Staphylococcus aureus SAOUHSC_02366 Fructose-bisphosphate aldolase

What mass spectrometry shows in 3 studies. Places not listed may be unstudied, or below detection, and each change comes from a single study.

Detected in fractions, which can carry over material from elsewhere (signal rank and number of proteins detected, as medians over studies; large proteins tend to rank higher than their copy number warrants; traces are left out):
  cultured cells, cell surface — #110 of 750 (1 study)

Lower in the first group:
  monensin-resistant mutant 3 vs susceptible parent strain — Staphylococcus aureus USA300 JE2 strains grown in Mueller-Hinton broth — 1.4x (n=2)

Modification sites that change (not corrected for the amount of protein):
  T212 phosphorylation (Q2FWD3): stp deletion vs wild type, both at pH 5.5 — Staphylococcus aureus NCTC 8325 cells — 1.9x lower (n=4)